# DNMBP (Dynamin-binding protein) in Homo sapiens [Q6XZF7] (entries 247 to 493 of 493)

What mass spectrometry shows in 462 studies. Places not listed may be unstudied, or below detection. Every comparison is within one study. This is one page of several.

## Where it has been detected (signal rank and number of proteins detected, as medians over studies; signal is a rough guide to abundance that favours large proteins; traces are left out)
- PL-21 cells; rank 3700 of 5700 (1 study)
- DLD-1 cells; rank 4600 of 8900 (3 studies, 4500 to 4900)
- KG-1a cells; rank 3800 of 6000 (1 study)
- OV231 cells; rank 4100 of 7200 (1 study)
- SKM-1 cells; rank 3800 of 6000 (1 study)
- liver; rank 4100 of 7000 (2 studies, 3000 to 5200)
- HEK293 cells; rank 4200 of 7200 (11 studies, middle half 3000 to 4800)
- H441 cells; rank 4400 of 7700 (2 studies, 4100 to 4700)
- UT-7 cells; rank 3800 of 5900 (1 study)
- SW480 cells; rank 4400 of 7900 (5 studies, 1200 to 5400)
- NCI-H929 cells; rank 4600 of 8500 (1 study)
- dermal fibroblasts; rank 4000 of 6100 (4 studies, 2400 to 4500)
- induced neurons; rank 4600 of 8100 (2 studies, 2900 to 6300)
- choroid plexus organoids; rank 4100 of 6300 (1 study)
- SW1463 cells; rank 4800 of 8600 (1 study)
- Calu-3 cells (Homo sapiens with Severe acute respiratory syndrome coronavirus 2); rank 3900 of 5700 (2 studies, 2800 to 5000)
- K562 cells; rank 4700 of 8100 (3 studies, 2900 to 4900)
- HAP1 cells; rank 4400 of 7200 (8 studies, middle half 2400 to 4800)
- OCI-AML2 cells; rank 4100 of 6100 (1 study)
- iPSC-derived cardiomyocytes; rank 5000 of 8600 (2 studies, 3300 to 6600)
- SEM cells; rank 4800 of 8100 (1 study)
- OVCAR-3 cells; rank 5000 of 8700 (2 studies, 4300 to 5600)
- LP-1 cells; rank 4800 of 8100 (1 study)
- synovial fibroblasts; rank 4200 of 6000 (1 study)
- SH-SY5Y cells; rank 5200 of 9400 (5 studies, 1800 to 5900)
- KM12 cells; rank 4400 of 6700 (1 study)
- KM12SM cells; rank 4400 of 6700 (1 study)
- MM.1S cells; rank 5000 of 8300 (1 study)
- EBC-1 cells; rank 4600 of 7100 (1 study)
- IMR-90 cells; rank 4700 of 7500 (1 study)
- LPS141 cells; rank 4500 of 6600 (1 study)
- midbrain organoids; rank 4400 of 6300 (1 study)
- A431 cells; rank 4900 of 8000 (2 studies, 4700 to 5100)
- colon organoids; rank 4600 of 6800 (1 study)
- HEK293T cells; rank 5000 of 8000 (10 studies, middle half 4400 to 5500)
- U1 cells (Homo sapiens with Human immunodeficiency virus 1); rank 4500 of 6400 (1 study)
- iPSC-derived cardiac cells; rank 4600 of 6800 (1 study)
- induced pluripotent stem cells; rank 5000 of 7800 (6 studies, 3300 to 6500)
- kidney tubulointerstitium; rank 4700 of 6800 (1 study)
- head and neck squamous cell carcinoma tumor; rank 5500 of 9200 (1 study)
- HEK293 Flp-In cells; rank 5400 of 8400 (1 study)
- HepG2 cells; rank 5300 of 8200 (3 studies, 3000 to 6100)
- T-ALL cells; rank 5100 of 7500 (1 study)
- SK-MEL-2 cells; rank 5400 of 8000 (1 study)
- Flp-In 293 cells; rank 5300 of 7700 (1 study)
- SW620 cells; rank 5400 of 7900 (1 study)
- iPSC-derived neural cells; rank 5600 of 8300 (1 study)
- NCI-H660 cells; rank 6000 of 9500 (1 study)
- trophectoderm-like cells; rank 5800 of 8600 (1 study)

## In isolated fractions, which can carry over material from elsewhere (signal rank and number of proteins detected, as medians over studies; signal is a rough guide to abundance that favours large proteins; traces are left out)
- fibroblasts, cytosol; rank 450 of 6100 (1 study)
- fibroblasts, cytosol (Homo sapiens with Murine respirovirus); rank 490 of 5900 (1 study)
- MDA-MB-231 cells, nucleus; rank 570 of 4600 (1 study)
- fibroblasts, organelles (Homo sapiens with Murine respirovirus); rank 760 of 6700 (1 study)
- fibroblasts, organelles; rank 830 of 6700 (1 study)
- RPE1 cells, chromatin; rank 790 of 4600 (1 study)
- fibroblasts, nucleus (Homo sapiens with Murine respirovirus); rank 1900 of 6600 (1 study)

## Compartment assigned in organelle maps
- nucleus (UniProt gives cytoplasm and Golgi); U2OS cells, SGBS adipocytes, CFBE41o- cells
- cytosol, including cytoskeleton; HCC827 cells, MCF7 cells

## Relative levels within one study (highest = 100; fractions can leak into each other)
- thyroid cancer cells 100, pleura cancer cell lines 77, soft tissue cancer cell lines 52, urinary tract cancer cells 48, down to breast cancer cell lines 25
- BT-549 cells 100, MCF7 cells 40, HCC1569 cells 32, HCC1937 cells 22, down to LCC2 cells 17
- MDA-MB-231 cells 100, BT-549 cells 84, MDA-MB-453 cells 34, SUM185PE cells 31, down to MDA-MB-468 cells 24
- liver sinusoidal endothelial cells 100, hepatic stellate cells 72, Kupffer cells 12, hepatocytes 2
- foreskin fibroblasts 100, embryoid bodies 49, induced pluripotent stem cells 38
- foreskin fibroblasts 100, embryoid bodies 54, embryonic stem cells 44
- foreskin fibroblasts 100, embryoid bodies 79, embryonic stem cells 46
- SD-1 cells 100, HL-60 cells 82, PLB-985 cells 45, SIG-M5 cells 38, down to OCI-AML5 cells 12
- COG-LL-356h cells 100, HPB-ALL cells 82, MN-60 cells 74, CCRF-SB cells 70, down to MOLT-17 cells 23
- COR-L24 cells 100, SU.86.86 cells 96, TT cells 69, KYSE-270 cells 7
- HUVEC 100, iPSC-derived endothelial cells 73, induced pluripotent stem cells 23
- fractions of trophectoderm stem cells: extracellular vesicles 100, whole 79, nanovesicles 41
- SK-N-AS cells 100, CAL-33 cells 27, Jurkat cells 21, HEK293T cells 15
- RPE1 cells 100, HCT116 cells 82, U2OS cells 43, HEK293T cells 17
- HLE cells 100, HLF cells 73, SNU-387 cells 53, PH5CH hepatocytes 40, down to Hep3B cells 5
- SK-MEL-147 cells 100, NCI-H2030 cells 96, BLM cells 87, NCI-H1975 cells 56, down to K562 cells 20
- PANC-1 cells 100, SW1990 cells 82, Panc 10.05 cells 65, MIA PaCa-2 cells 45, down to AsPC-1 cells 14
- U2OS cells 100, A549 cells 87, Jurkat cells 60, RKO cells 46, down to K562 cells 7
- HLE cells 100, HLF cells 73, PH5CH-LTm cells 56, SNU-387 cells 52, down to Hep3B cells 5
- KURAMOCHI cells 100, OVSAHO cells 42, ES-2 cells 31, NIH:OVCAR-3 cells 30, down to JHOC-5 cells 15

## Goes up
- human BT-549 breast cancer cells vs human MCF-10A breast epithelial cells; BT-549 triple-negative breast cancer cells vs non-tumorigenic MCF-10A cells: 4.7x (n=9)
- human CRL-1620 brain cancer cells; Plasmax vs EMEM culture medium: quantified only in Plasmax (n=3)
- embryoid bodies differentiated from human HS980 embryonic stem cells vs human HS980 embryonic stem cells; embryoid body differentiation vs undifferentiated stem cells: 1.7x (n=3)
- human GSC456 glioblastoma stem cells; YRDC knockdown vs control knockdown, both in high threonine medium: 1.5x (n=4)
- human HCT116 cells with auxin-inducible degron-tagged UPF1; auxin-induced UPF1 depletion (6 h) vs DMSO: 1.5x (n=4)
- human HCT116 cells with auxin-inducible degron-tagged UPF1; auxin-induced UPF1 depletion (15 h) vs DMSO: 1.6x (n=5)
- human HCT116 cells with auxin-inducible degron-tagged UPF1; auxin-induced UPF1 depletion (18 h) vs DMSO: 1.6x (n=5)
- human HCT116 cells with auxin-inducible degron-tagged UPF1; auxin-induced UPF1 depletion (24 h) vs DMSO: 1.9x (n=4)
- hepatic progenitor cells (day 9 of differentiation) derived from human embryonic stem cells; HNF4A DNA-binding domain deletion vs wild type, at day 9: 3.6x (n=4)
- hepatic progenitor cells (day 9 of differentiation) derived from human embryonic stem cells; HNF4A SUMO consensus motif mutant (K365R, D367A) vs wild type, at day 9: 1.6x (n=4)
- immature hepatocytes (day 16 of differentiation) derived from human embryonic stem cells; HNF4A DNA-binding domain deletion vs wild type, at day 16: quantified only in Day 16 DBD mutant (n=4)
- human HT-1080 cells; PSTK knockout vs wild type, both treated with BSO: 1.5x (n=5)
- H9 human embryonic stem cells differentiating into induced neurons by NGN2 induction; day 1 vs day 0 of neuronal differentiation: 1.3x (n=2)
- H9 human embryonic stem cells differentiating into induced neurons by NGN2 induction; day 2 vs day 0 of neuronal differentiation: 2.2x (n=2)
- H9 human embryonic stem cells differentiating into induced neurons by NGN2 induction; day 4 vs day 0 of neuronal differentiation: 2.6x (n=2)
- H9 human embryonic stem cells differentiating into induced neurons by NGN2 induction; day 6 vs day 0 of neuronal differentiation: 2.2x (n=2); this study has 3 more such comparisons
- human iPSC-derived endothelial cells vs human induced pluripotent stem cells; iPSC-derived endothelial cells (day 21) vs undifferentiated iPSCs: 3.2x (n=3)
- human induced pluripotent stem cells differentiated into keratinocytes in culture; day 17 of differentiation vs day 0: 1.8x (n=5)
- human KOLF2.1J iPSCs differentiated into neurons in culture; day 3 of neuronal differentiation vs undifferentiated iPSCs: 3x (n=5)
- human Ff-I01 iPSCs differentiated into hepatocyte-like cells in 2D culture; day 4 of differentiation vs day 0 iPSCs: 1.7x (n=2)
- human Ff-I01 iPSCs differentiated into hepatocyte-like cells in 2D culture; day 7 of differentiation vs day 0 iPSCs: 2.7x (n=3)
- human Ff-I01 iPSCs differentiated into hepatocyte-like cells in 2D culture; day 9 of differentiation vs day 0 iPSCs: 6.4x (n=3)
- human Ff-I01 iPSCs differentiated into hepatocyte-like cells in 2D culture; day 11 of differentiation vs day 0 iPSCs: 5.9x (n=3); this study has 3 more such comparisons
- human K029A melanoma cells; chronic BRAF-inhibitor resistant vs parental, both DMSO-treated: 3.7x (n=3)
- human MCF10A cells; TGF-β1 (10 days) vs untreated: 1.4x (n=2)
- human MDA-MB-231 breast cancer cells vs human MCF-10A breast epithelial cells; MDA-MB-231 triple-negative breast cancer cells vs non-tumorigenic MCF-10A cells: 9.8x (n=9)
- human NB1 neuroblastoma cells; ALKAL2 (24 h) vs untreated: 1.5x (n=2)
- human RD-ES Ewing sarcoma cells with doxycycline-inducible EWSR1-FLI1 shRNA; doxycycline-induced EWSR1-FLI1 knockdown vs untreated: 1.5x (n=3)
- human induced pluripotent stem cell-derived retinal pigment epithelium monolayers; 12 h after enzymatic dissociation vs undissociated monolayer: 1.6x (n=3)
- human induced pluripotent stem cell-derived retinal pigment epithelium monolayers; 48 h after enzymatic dissociation vs undissociated monolayer: 1.6x (n=3)
- human SUM159 breast cancer cells; MZ1-resistant vs parental: 1.7x (n=4)

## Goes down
- human 22Rv1 prostate cancer cells vs human RWPE-1 benign prostate epithelial cells; 22Rv1 prostate cancer cells vs benign RWPE-1 cells, both in MEM: 2.4x (n=3)
- human A431 epidermoid carcinoma cells; gefitinib (24 h) vs untreated, both with control siRNA: 1.3x (n=3)
- human A431 epidermoid carcinoma cells; gefitinib (48 h) vs untreated, both with control siRNA: 1.4x (n=3)
- human A431 epidermoid carcinoma cells; gefitinib (24 h) vs untreated, both with BCL6 siRNA: 1.4x (n=3)
- human A431 epidermoid carcinoma cells; gefitinib (48 h) vs untreated, both with BCL6 siRNA: 1.4x (n=3)
- human ASC/TERT1 adipose-derived mesenchymal stem cells carrying a control shRNA vector; osteogenic induction for 14 days vs growth medium (day 0), control shRNA cells: 1.7x (n=3)
- primary B cells isolated from human peripheral blood and cultured; EBV infection (2 days) vs uninfected: 1.7x (n=3)
- primary chronic lymphocytic leukemia B cells from peripheral blood of patients, cultured ex vivo; 48 h after BCR stimulation vs before stimulation: 2.3x (n=6)
- primary chronic lymphocytic leukemia B cells from peripheral blood of patients, cultured ex vivo; 96 h after BCR stimulation vs before stimulation: 3.3x (n=6)
- 10-week cortical organoids differentiated from human induced pluripotent stem cells vs human induced pluripotent stem cells (UCLiOO017-A-1 line); cortical organoids (IDMA medium) vs undifferentiated iPSCs: quantified only in iPSC (n=3)
- CT5-3hTERT cancer-associated fibroblast spheroids; omipalisib vs DMSO: 1.6x (n=3)
- human neural stem cells differentiated in culture for 14 days vs human neural stem cells in culture; 14 days of differentiation (PBS) vs undifferentiated: 3.8x (n=3)
- human HCC827 lung adenocarcinoma cells; gefitinib-resistant HCC827/GR vs parental HCC827: 2.4x (n=3)
- human HepG2 cells; simvastatin (25 µM, 48 h) vs vehicle control: quantified only in control (n=3, technical repeats)
- human induced pluripotent stem cells 201B7 vs human dermal fibroblasts HDF1388 in culture; iPSC 201B7 vs parental dermal fibroblasts: 2.4x (n=3)
- human iPSC-derived cardiomyocytes; day 60 vs day 5 of maturation, wild type: 2.2x (n=3)
- human KOLF2.1J iPSCs differentiated into neurons in culture; day 10 of neuronal differentiation vs undifferentiated iPSCs: 1.6x (n=5)
- human KOLF2.1J iPSCs differentiated into neurons in culture; day 21 of neuronal differentiation vs undifferentiated iPSCs: 1.9x (n=5)
- human KOLF2.1J iPSCs differentiated into neurons in culture; day 28 of neuronal differentiation vs undifferentiated iPSCs: 1.6x (n=5)
- human K029A melanoma cells; pitavastatin (24 h) vs DMSO, in BRAF-inhibitor resistant cells: 1.3x (n=3)
- immortalized human KM155C25 skeletal muscle satellite cells; differentiation day 1 (24 h) vs proliferating myoblasts (day -1): 1.4x (n=3)
- immortalized human KM155C25 skeletal muscle satellite cells; differentiation day 2 (48 h) vs proliferating myoblasts (day -1): 1.5x (n=3)
- human LNCaP prostate cancer cells vs human RWPE-1 benign prostate epithelial cells; LNCaP prostate cancer cells vs benign RWPE-1 cells, both in MEM: quantified only in RWPE-1 MEM (n=3)
- human LUHMES cells differentiated towards neurons in culture; day 15 of differentiation vs day 0, wild type: quantified only in WT day 0 (n=3)
- laser-microdissected cells from FFPE lymph node tissue of a patient with composite lymphoma; classical Hodgkin lymphoma cells vs germinal centre B cells: 2.2x (n=4, technical repeats)
- laser-microdissected cells from FFPE lymph node tissue of a patient with composite lymphoma; classical Hodgkin lymphoma cells vs small lymphocytic lymphoma cells: 2.3x (n=4, technical repeats)
- human MCF7 breast cancer cells; STARD7 shRNA knockdown vs control shRNA: 1.7x (n=3)
- human MCF7 breast cancer cells; long-term estrogen-deprived (LTED) vs parental, both serum-starved and unstimulated: quantified only in parental 0 min (n=3)
- human MDA-MB-231 breast cancer cells; 500 nM HSND80 (24 h) vs DMSO: 1.9x (n=4)
- primary human myotubes differentiated in culture from skeletal muscle myoblasts in serum-free medium; day 10 vs day 1 of differentiation, with IGF1: 2.5x (n=4)
- human NB1 neuroblastoma cells; ALKAL2 with lorlatinib vs ALKAL2 alone, 24 h: 1.5x (n=2)
- human NCI-H1944 lung adenocarcinoma cells; IFN-γ (48 h) vs no IFN-γ, both with PTP4A1 siRNA: 1.4x (n=3)
- human OE33 oesophageal adenocarcinoma cells; radioresistant OE33R vs parental radiosensitive OE33P: 1.6x (n=4)
- human PANC-1 pancreatic cancer cells; RMC-7977 (24 h) vs DMSO: 1.6x (n=3)
- human PANC-1 pancreatic cancer cells; P3H1 siRNA vs control siRNA: 1.7x (n=3)
- human pancreatic ductal adenocarcinoma cells; sotorasib (3 days) vs DMSO: 1.7x (n=3)
- human PaTu-8902 pancreatic cancer cells; 500 nM brequinar (7 days) vs DMSO: 1.9x (n=3)
- human PaTu-8902 pancreatic cancer cells; 5 uM brequinar (7 days) vs DMSO: 2.1x (n=3)
- human PaTu-8988T pancreatic cancer cells; 5 uM brequinar (24 h) vs DMSO: 1.4x (n=3)
- human ReNcell neural stem cells differentiated into neurons; day 8 vs day 0 of neuronal induction, 2D culture: 1.4x (n=2)
- human ReNcell neural stem cells differentiated into neurons; day 8 vs day 0 of neuronal induction, 3D culture: 1.5x (n=2)
- human ReNcell neural stem cells differentiated into neurons; day 18 vs day 0 of neuronal induction, 3D culture: 1.6x (n=2)

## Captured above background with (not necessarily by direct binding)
- biotinylated DNA pull-downs from nuclear extracts of human glioblastoma stem cells; IQGAP3 promoter region 1 DNA pull-down vs control pull-down: 5.2x (n=2)
- biotinylated DNA pull-downs from nuclear extracts of human glioblastoma stem cells; IQGAP3 promoter region 2 DNA pull-down vs control pull-down: 5.6x (n=2)
- anti-FLAG pull-downs from human HCT116 cells; FLAG-KBP1 pull-down vs empty vector: 2.1x (n=7)
- streptavidin pull-downs of biotinylated proteins from human HEK293 DPP9 knockout Flp-In T-REx cells; HA-miniTurboID-DPP9 S730A pull-down vs cells without bait, both with thapsigargin: quantified only in mTB-DPP9 S730A bait (n=2)
- BioID streptavidin pull-downs from human HEK293T cells; TRMT112-BirA* pull-down vs BirA* alone: 14x (n=5)
- streptavidin BioID pull-downs from human LX-2 hepatic stellate cells; BirA-TAZ pull-down vs BirA empty: 4.5x (n=3)
- avidin pull-downs of biotinylated proteins from human MDA-MB-231 breast cancer cells stably expressing BirA* fusions, grown on gelatin with biotin; DeltaPX-Tks5-BirA* pull-down vs BirA* alone pull-down: 2.1x (n=2)
- streptavidin pull-downs of biotinylated proteins from human RPE1 cells stably expressing mCherry-p62; miniTurbo-mCherry-p62 proximity labelling vs mCherry-p62 without miniTurbo: 2.1x (n=4)

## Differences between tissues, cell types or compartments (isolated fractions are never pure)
- Homo sapiens; fibroblasts vs iPSCs: 2.6x higher (n=3)
- Homo sapiens; foreskin fibroblasts vs H9 embryonic stem cells: 2.3x higher (n=3)
- Homo sapiens; foreskin fibroblasts vs HS980 embryonic stem cells: 2.2x higher (n=3)
- Homo sapiens; HCT116 vs HCT15 cells, both with BSA vehicle: 2.7x higher (n=6)
- human HEK293T cells expressing cleavable epitope-tagged REEP5; microsomes vs cell lysate: 1.5x lower (n=3)
- Homo sapiens; hepatic stellate cells vs hepatocytes: 24x higher (n=3)
- Homo sapiens; HepG2 cells vs PH5CH hepatocytes: 5.2x lower (n=3)
- Homo sapiens; HLE cells vs PH5CH hepatocytes: 2.3x higher (n=3)
- Homo sapiens; HUVECs vs iPSCs: 4.3x higher (n=3)
- Homo sapiens; KURAMOCHI vs OVSAHO cells: 2x higher (n=6)
- Homo sapiens; KURAMOCHI vs NIHOVCAR3 cells: 3.3x higher (n=6)
- Homo sapiens; KURAMOCHI vs CAOV3 cells: 5.8x higher (n=6)
- Homo sapiens; liver sinusoidal endothelial cells vs hepatocytes: 46x higher (n=3)
- human neural stem cells; nucleus vs whole cell input: 1.5x lower (n=4)
- human neural stem cells; nucleus vs cytosol: 1.8x lower (n=4)
- Homo sapiens; PC3 vs 22RV1 cells, both vehicle controls in full medium: 2.8x lower (n=2)
- Homo sapiens trophectoderm stem cells; extruded nanovesicles vs whole cell lysate: 2.3x lower (n=5)

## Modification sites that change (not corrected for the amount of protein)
- S1005 phosphorylation (Q6XZF7): human BL-2 Burkitt lymphoma cells; 30 min anti-IgM stimulation vs unstimulated, both with DMSO solvent: 1.8x higher (n=2)
- S1005 phosphorylation (Q6XZF7): human HCT116 cells; Salmonella infection (30 min) vs uninfected: 4.5x higher (n=3)
- S1005 phosphorylation (Q6XZF7): human HCT116 cells; Salmonella infection (2 h) vs uninfected: 1.9x higher (n=3)
- S1005 phosphorylation (Q6XZF7): human HCT116 cells; Salmonella infection for 2 h vs 30 min: 2.5x lower (n=3)
- S1258 phosphorylation (Q6XZF7): human BL-2 Burkitt lymphoma cells; 30 min anti-IgM stimulation vs unstimulated, both with DMSO solvent: 1.9x higher (n=2)
- S1258 phosphorylation (Q6XZF7): human D425 medulloblastoma cells; Prostetin (250 nM, 1 h) vs DMSO, both stimulated with bFGF: 1.3x higher (n=3)
- S1258 phosphorylation (Q6XZF7): human retinal pigment epithelial cells; okadaic acid vs untreated: 1.9x higher (n=3)
- S1258 phosphorylation (Q6XZF7): human RPE-1 retinal pigment epithelial cells; DYRK1A(WT)-SFB overexpression vs parental: 1.9x lower (n=4)
- S1258 phosphorylation (Q6XZF7): human RPE-1 retinal pigment epithelial cells; kinase-dead DYRK1A(K188R)-SFB vs wild-type DYRK1A-SFB overexpression: 2.1x higher (n=4)
- S1258 phosphorylation (Q6XZF7): human pluripotent stem cells differentiating into cerebral organoids; 4 days vs 0 min of differentiation: 1.7x higher (n=4)
- S1258 phosphorylation (Q6XZF7): human pluripotent stem cells differentiating into cerebral organoids; 8 days vs 0 min of differentiation: 2.2x higher (n=4)
- S1268 phosphorylation (Q6XZF7): human cardiac myocytes (HCM) in culture; 10% serum (10 min) vs untreated: 3x higher (n=4)
- S1268 phosphorylation (Q6XZF7): human ML-1 cells; 10% serum (10 min) vs untreated: 11x higher (n=4)
- S1351 phosphorylation (Q6XZF7): human HaCaT cells; 10% serum (10 min) vs untreated: 3.1x higher (n=4)
- S1351 phosphorylation (Q6XZF7): human HCT116 cells; Salmonella infection (30 min) vs uninfected: 4.2x higher (n=3)
- S1351 phosphorylation (Q6XZF7): human HCT116 cells; Salmonella infection for 2 h vs 30 min: 2.9x lower (n=3)
- S1351 phosphorylation (Q6XZF7): human ML-1 cells; 10% serum (10 min) vs untreated: 1.8x higher (n=4)
- S1369 and/or S1371 phosphorylation (Q6XZF7): differentiated human SGBS adipocytes at day 12; 2 µM rosiglitazone vs solvent control: 2.4x lower (n=4)
- S1369 and/or S1371 phosphorylation (Q6XZF7): differentiated human SGBS adipocytes at day 12 vs human SGBS preadipocytes; differentiated adipocytes (solvent) vs preadipocytes: quantified only in solvent (n=4)
- S1371 phosphorylation (Q6XZF7): human cardiac myocytes (HCM) in culture; 10% serum (10 min) vs untreated: 1.9x lower (n=4)
- S1379 phosphorylation (Q6XZF7): human HaCaT cells; 10% serum (10 min) vs untreated: 1.6x higher (n=4)
- S1379 phosphorylation (Q6XZF7): human HepG2 cells; 10% serum (10 min) vs untreated: 100x lower (n=4)
- S1379 phosphorylation (Q6XZF7): human OVCAR-8 ovarian cancer cells; brigatinib (2.5 µM, 24 h) vs untreated: 2x lower (n=3)
- S1379 phosphorylation (Q6XZF7): human retinal pigment epithelial cells; USP7 inhibitor (2 h) vs untreated: 1.7x lower (n=3)
- S1379 phosphorylation (Q6XZF7): human retinal pigment epithelial cells; USP7 inhibitor (4 h) vs untreated: 1.9x lower (n=2)
- S1407 phosphorylation (Q6XZF7): human HaCaT cells; 10% serum (10 min) vs untreated: 1.8x lower (n=4)
- S1407 phosphorylation (Q6XZF7): human foreskin fibroblast HFF-1 cells; monkeypox virus infection (24 h) vs mock: 1.6x higher (n=5)
- S1407 phosphorylation (Q6XZF7): human OVCAR5 ovarian cancer cells; cisplatin for 24 h vs untreated, V5 control cells: 1.9x lower (n=4)
- S1407 phosphorylation (Q6XZF7): human OVCAR5 ovarian cancer cells; cisplatin for 24 h vs untreated, V5-CT45 cells: 2.1x lower (n=4)
- S1430 phosphorylation (Q6XZF7): human PANC-1 pancreatic carcinoma cells; vvDD-IL2 vaccinia virus infection vs mock: 1.9x lower (n=4)
- S1436 phosphorylation (Q6XZF7): human BL-2 Burkitt lymphoma cells; 30 min anti-IgM stimulation vs unstimulated, both with DMSO solvent: 1.9x higher (n=2)
- S1436 phosphorylation (Q6XZF7): human NCI-H358 lung cancer cells; MRTX1257 (72 h) vs DMSO: 1.9x lower (n=4)
- S1486 phosphorylation (Q6XZF7): human Jurkat T cells; activation for 6 h vs unstimulated: 2.1x higher (n=3)
- S1510 phosphorylation (Q6XZF7): human retinal pigment epithelial cells; USP7 inhibitor (4 h) vs untreated: 2x higher (n=2)
- S1510 phosphorylation (Q6XZF7): human retinal pigment epithelial cells; okadaic acid vs untreated: 2.1x higher (n=3)
- S316 phosphorylation (Q6XZF7): human retinal pigment epithelial cells; okadaic acid vs untreated: 1.3x higher (n=3)
- S324 phosphorylation (Q6XZF7): human retinal pigment epithelial cells; okadaic acid vs untreated: 1.5x higher (n=3)
- S359 phosphorylation (Q6XZF7): human U251 glioblastoma cells; 10 µM ALGERNON (72 h) vs untreated: 1.6x higher (n=4)
- S387 phosphorylation (Q6XZF7): human skin-derived mast cells cultured from skin; SCF (8 min) vs untreated: quantified only in SCF 8 min (n=3)
- S387 phosphorylation (Q6XZF7): human skin-derived mast cells cultured from skin; SCF (30 min) vs untreated: quantified only in SCF 30 min (n=3)
- S387 phosphorylation (Q6XZF7): human skin-derived mast cells cultured from foreskin tissue; SCF (8 min) vs untreated: quantified only in SCF 8 min (n=3)
- S387 phosphorylation (Q6XZF7): human skin-derived mast cells cultured from foreskin tissue; SCF (30 min) vs untreated: quantified only in SCF 30 min (n=3)
- S483 phosphorylation (Q6XZF7): human retinal pigment epithelial cells; USP7 inhibitor (2 h) vs untreated: 3x higher (n=3)
- S483 phosphorylation (Q6XZF7): human retinal pigment epithelial cells; USP7 inhibitor (4 h) vs untreated: 5.5x higher (n=2)
- S483 phosphorylation (Q6XZF7): human retinal pigment epithelial cells; okadaic acid vs untreated: 6.5x higher (n=3)
- S496 phosphorylation (Q6XZF7): human OVCAR5 ovarian cancer cells; cisplatin for 24 h vs untreated, V5 control cells: 2x lower (n=4)
- S659 phosphorylation (Q6XZF7): human BL-2 Burkitt lymphoma cells; 30 min anti-IgM stimulation vs unstimulated, both with DMSO solvent: 1.4x lower (n=2)
- S659 phosphorylation (Q6XZF7): human NCI-H358 lung cancer cells; MRTX1257 (72 h) vs DMSO: 2x lower (n=4)
- S659 phosphorylation (Q6XZF7): human MDA-MB-231 breast cancer cells; 500 nM HSND80 (4 h) vs DMSO: 2.5x lower (n=4)
- S659 phosphorylation (Q6XZF7): human MDA-MB-231 breast cancer cells; 500 nM HSND80 (24 h) vs DMSO: 3.5x lower (n=4)
- S659 phosphorylation (Q6XZF7): human retinal pigment epithelial cells; okadaic acid vs untreated: 1.4x lower (n=3)
- S659 phosphorylation (Q6XZF7): human pluripotent stem cells differentiating into cerebral organoids; 4 days vs 0 min of differentiation: 1.6x higher (n=4)
- S659 phosphorylation (Q6XZF7): human pluripotent stem cells differentiating into cerebral organoids; 8 days vs 0 min of differentiation: 1.7x higher (n=4)
- S684 phosphorylation (Q6XZF7): human A549 cells; HBSS starvation (1 h) vs fed DMEM: 2.4x higher (n=6)
- S684 phosphorylation (Q6XZF7): human BT-474 cells; 10% serum (10 min) vs untreated: 20x lower (n=4)
- S684 phosphorylation (Q6XZF7): human cardiac myocytes (HCM) in culture; 10% serum (10 min) vs untreated: 1.5x lower (n=4)
- S684 phosphorylation (Q6XZF7): human ML-1 cells; 10% serum (10 min) vs untreated: 2x lower (n=4)
- S684 phosphorylation (Q6XZF7): human retinal pigment epithelial cells; okadaic acid vs untreated: 1.9x higher (n=3)
- S689 phosphorylation (Q6XZF7): human BL-2 Burkitt lymphoma cells; 30 min anti-IgM stimulation vs unstimulated, both with DMSO solvent: 1.8x higher (n=2)
- S689 phosphorylation (Q6XZF7): human HCT116 cells; Salmonella infection (30 min) vs uninfected: 1.6x higher (n=3)
- S689 phosphorylation (Q6XZF7): human HCT116 cells; Salmonella infection for 2 h vs 30 min: 1.6x lower (n=3)
- S689 phosphorylation (Q6XZF7): human retinal pigment epithelial cells; okadaic acid vs untreated: 2.8x higher (n=3)
- S689 phosphorylation (Q6XZF7): human RPE1 epithelial cells; DYRK1B-SFB overexpression (doxycycline, 36 h) vs DYRK1B control line: 1.7x higher (n=2)
- S996 phosphorylation (Q6XZF7): human BL-2 Burkitt lymphoma cells; 30 min anti-IgM stimulation vs unstimulated, both with DMSO solvent: 1.7x higher (n=2)
- S996 phosphorylation (Q6XZF7): human RPE-1 retinal pigment epithelial cells; DYRK1A(WT)-SFB overexpression vs parental: 2.1x lower (n=4)
- S996 phosphorylation (Q6XZF7): human RPE-1 retinal pigment epithelial cells; kinase-dead DYRK1A(K188R)-SFB vs wild-type DYRK1A-SFB overexpression: 2.5x higher (n=4)
- T617 phosphorylation (Q6XZF7): human HCT116 cells; Salmonella infection (30 min) vs uninfected: 2.2x lower (n=3)
- T617 phosphorylation (Q6XZF7): human ML-1 cells; 10% serum (10 min) vs untreated: 250x lower (n=4)
- T617 phosphorylation (Q6XZF7): human U251 glioblastoma cells; 10 µM L41 (72 h) vs untreated: 1.9x lower (n=4)
- T688 phosphorylation (Q6XZF7): human retinal pigment epithelial cells; okadaic acid vs untreated: 2.2x higher (n=3)
- Y430 tyrosine phosphorylation (Q6XZF7): human TMD8 B-cell lymphoma cells expressing analog-sensitive CSK-T266G; 3-IB-PP1 (15 min) vs DMSO: 1.6x higher (n=2)